UPF0597 protein YhaM (yhaM), Escherichia coli

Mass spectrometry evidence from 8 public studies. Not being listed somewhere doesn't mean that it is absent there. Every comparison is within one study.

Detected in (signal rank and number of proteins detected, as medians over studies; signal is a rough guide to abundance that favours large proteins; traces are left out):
* cultured cells (Escherichia coli with Escherichia virus T7): #810 of 2700 (1 study)
* cultured cells: #1200 of 2200 (5 studies, 930 to 1300)

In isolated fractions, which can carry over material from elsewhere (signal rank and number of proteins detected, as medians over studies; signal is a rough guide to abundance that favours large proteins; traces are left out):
* cultured cells, membrane vesicles, gradient fraction 8: #410 of 2000 (1 study)
* cultured cells, membrane vesicles: #380 of 1500 (1 study)
* cultured cells, membrane vesicles, gradient fraction 7: #560 of 2000 (1 study)

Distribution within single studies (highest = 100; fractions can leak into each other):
* fractions of cultured cells: membrane vesicles, gradient fraction 8 100, membrane vesicles 78, membrane vesicles, gradient fraction 7 69, membranes 61, down to membrane vesicles, gradient fraction 3 46

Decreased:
* Escherichia coli MG1655 cultures grown to mid-log phase; relA spoT double mutant vs wild type: quantified only in wild type (n=3)